Title: Rattus norvegicus Rps2 (Small ribosomal subunit protein uS5)

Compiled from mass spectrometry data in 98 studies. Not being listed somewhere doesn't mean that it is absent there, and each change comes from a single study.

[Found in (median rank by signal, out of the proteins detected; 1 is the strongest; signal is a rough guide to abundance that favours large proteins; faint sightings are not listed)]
* RCS cells  #54 of 3400 (1 study)
* submandibular gland  #73 of 4700 (1 study)
* cultured neuronal cells  #93 of 6300 (1 study)
* NR8383 cells  #91 of 6000 (1 study)
* INS-1 832/13 cells  #76 of 3200 (1 study)
* heart primordium  #140 of 7200 (1 study)
* INS-1 cells  #120 of 5000 (1 study)
* oligodendrocyte precursor cells  #110 of 3400 (1 study)
* primitive heart tube  #180 of 7100 (1 study)
* prostate  #140 of 3900 (1 study)
* INS-1E cells  #200 of 6300 (2 studies, 180 to 230)
* cortical neurons  #190 of 4700 (1 study)
* spleen  #150 of 2600 (1 study)
* blood  #120 of 1400 (1 study)
* PC12 cells  #200 of 3600 (3 studies, 170 to 280)
* ovary  #170 of 2400 (1 study)
* cardiac fibroblasts  #210 of 2800 (1 study)
* testis  #230 of 3000 (4 studies, 130 to 280)
* cardiomyocytes  #240 of 3000 (3 studies, 200 to 380)
* lung  #310 of 5100 (3 studies, 280 to 320)
* atrial cardiomyocytes  #330 of 4400 (1 study)
* liver microtissues  #150 of 880 (1 study)
* thymus  #310 of 3800 (1 study)
* skeletal muscle  #260 of 2600 (2 studies, 250 to 270)
* liver  #300 of 2800 (13 studies, middle half 240 to 360)
* cardiomyocyte-neuron co-culture  #300 of 2500 (1 study)
* astrocytes  #290 of 2200 (2 studies, 240 to 330)
* kidney  #340 of 2900 (5 studies, 230 to 740)
* biotube graft  #280 of 1600 (1 study)
* primary hepatocytes  #350 of 2200 (1 study)
* left ventricle  #600 of 5400 (1 study)
* brain  #460 of 3000 (8 studies, middle half 360 to 530)
* medial amygdala  #570 of 4500 (1 study)
* right atrium  #650 of 5700 (1 study)
* trigeminal ganglion  #600 of 4800 (1 study)
* medial prefrontal cortex  #590 of 4500 (1 study)
* left atrium  #700 of 5600 (1 study)
* ependymal cells  #320 of 1100 (1 study)
* heart left ventricle  #550 of 3400 (3 studies, 400 to 760)
* muscle  #370 of 1400 (1 study)
* hippocampus  #650 of 4400 (9 studies, middle half 560 to 880)
* colon  #420 of 1800 (1 study)
* heart ventricle  #480 of 2100 (1 study)
* C6 cells  #340 of 1100 (2 studies, 230 to 450)
* neurointermediate lobe of pituitary  #920 of 7800 (1 study)
* nucleus accumbens  #820 of 5900 (2 studies, 600 to 1000)
* lateral septum  #660 of 3800 (1 study)
* right ventricle  #600 of 3200 (2 studies, 540 to 670)
* neocortex  #620 of 3300 (1 study)
* frontal cortex  #850 of 5800 (2 studies, 650 to 1100)
* cochlea  #510 of 2000 (1 study)
* bone marrow mesenchymal stromal cells  #1100 of 7300 (1 study)
* heart  #640 of 2100 (12 studies, middle half 450 to 670)
* plantaris muscle  #550 of 1100 (1 study)
* bronchoalveolar lavage fluid  #560 of 1100 (1 study)
* spinal cord  #1300 of 5500 (4 studies, 400 to 3800)
* spinal dorsal horn  #790 of 1700 (1 study)
* cerebellum molecular layer  #1900 of 5100 (1 study)
* cerebellar white matter  #1900 of 4900 (1 study)

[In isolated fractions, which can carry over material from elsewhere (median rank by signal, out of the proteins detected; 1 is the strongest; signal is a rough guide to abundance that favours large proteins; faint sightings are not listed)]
* L6 myoblasts, membranes  #140 of 6200 (1 study)
* INS-1E cells, membranes  #170 of 9300 (1 study)
* INS-1E cells, nucleus  #220 of 9300 (1 study)
* INS-1E cells, cytoplasm  #330 of 6800 (1 study)
* spermatids, manchette  #190 of 1700 (1 study)
* cultured neuronal cells, culture medium  #250 of 2900 (1 study)
* PC12 cells, culture medium  #230 of 1600 (2 studies, 180 to 280)
* brain, synaptic vesicles  #490 of 3200 (1 study)
* frontal cortex, synaptosomes  #960 of 6700 (1 study)
* right ventricle, mitochondria  #630 of 2500 (1 study)

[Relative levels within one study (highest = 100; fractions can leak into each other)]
* liver 100, spleen 70, skeletal muscle 57, kidney 48, down to brain 29
* liver 100, testis 65, kidney 61, brain 40
* fractions of INS-1E cells: nucleus 100, membranes 71, whole 52, cytoplasm 49

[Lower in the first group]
* 3 days of differentiation vs undifferentiated myoblasts, in membrane-enriched fraction of rat L6 myoblast cell line differentiated into myotubes: 1.5-fold (n=3)
* 7-day myotubes vs undifferentiated myoblasts, in membrane-enriched fraction of rat L6 myoblast cell line differentiated into myotubes: 1.6-fold (n=3)

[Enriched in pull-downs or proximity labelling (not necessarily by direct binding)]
* UV crosslinked vs non-crosslinked, untreated cells, in RNA-interactome-capture pull-downs from cultured neonatal rat cardiomyocytes: 2.9-fold (n=2)
* UV crosslinked vs non-crosslinked, phenylephrine-treated cells, in RNA-interactome-capture pull-downs from cultured neonatal rat cardiomyocytes: 4.1-fold (n=2)
* Lys63-ubiquitin pull-down vs control pull-down, in pull-downs from primary rat cortical neuron cultures: 32-fold (n=3)

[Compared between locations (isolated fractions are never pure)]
* brain vs liver, in Rattus norvegicus: 2.4-fold lower (n=3)
* nucleus vs total lysate, in Rattus norvegicus INS-1E cells: 1.8-fold higher (n=3)
* kidney vs liver, in Rattus norvegicus: 1.7-fold lower (n=3)
* liver vs brain, in Rattus norvegicus: 3.3-fold higher (n=8, technical repeats)
* lung vs kidney, in Rattus norvegicus: 1.5-fold lower (n=4)
* skeletal muscle vs liver, both fresh frozen, in Rattus norvegicus: 2.4-fold lower (n=4)
* skeletal muscle vs heart, in Rattus norvegicus: 2-fold higher (n=8, technical repeats)
* testis vs liver, both fresh frozen, in Rattus norvegicus: 1.7-fold lower (n=4)